**Danio rerio oxa1l (Mitochondrial inner membrane protein OXA1L)**

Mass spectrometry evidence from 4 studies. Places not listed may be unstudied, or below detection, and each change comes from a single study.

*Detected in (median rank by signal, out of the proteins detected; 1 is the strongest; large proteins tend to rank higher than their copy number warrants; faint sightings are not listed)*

* larval trunk | no. 2000 of 5700 (1 study)
* ventricle | no. 2100 of 5000 (1 study)
* liver | no. 2700 of 5200 (1 study)
* atrium | no. 3000 of 5300 (1 study)
* PAC2 cells | no. 4000 of 6400 (1 study)

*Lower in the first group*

* zebrafish PAC2 embryonic cell line cultured cells; day 18 (early stationary phase) vs day 7 (mid-exponential phase): 1.5× (n=3)